## At1g28350, Tyrosine--tRNA ligase 2, cytoplasmic in Arabidopsis thaliana [F4HWL4]

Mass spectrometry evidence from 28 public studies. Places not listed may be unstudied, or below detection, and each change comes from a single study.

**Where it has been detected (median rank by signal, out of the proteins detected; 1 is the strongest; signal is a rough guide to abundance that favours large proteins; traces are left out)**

- mature pollen [no. 1600 of 3700 (1 study)]
- root [no. 2400 of 6600 (5 studies, 1500 to 5200)]
- seedling [no. 2200 of 5000 (9 studies, middle half 1300 to 2500)]
- seed [no. 2700 of 7800 (1 study)]
- leaf epidermis [no. 1900 of 3700 (1 study)]
- shoot [no. 2200 of 4400 (3 studies, 1700 to 3000)]
- cell suspension culture [no. 2300 of 4800 (1 study)]
- whole plant [no. 2300 of 4800 (4 studies, 1700 to 6400)]
- leaf [no. 2500 of 3800 (2 studies, 2200 to 2700)]
- rosette [no. 2600 of 3800 (3 studies, 1300 to 3300)]

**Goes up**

- 10 mM KNO3 vs 1 mM KNO3, in nlp7 mutant [roots of 11-day-old Arabidopsis thaliana seedlings]: 1.7× (n=4)

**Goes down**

- imbibed (48 h) vs after-ripened seeds, monosomal fraction [seeds of Arabidopsis thaliana accession Cvi-0]: 1.8× (n=3)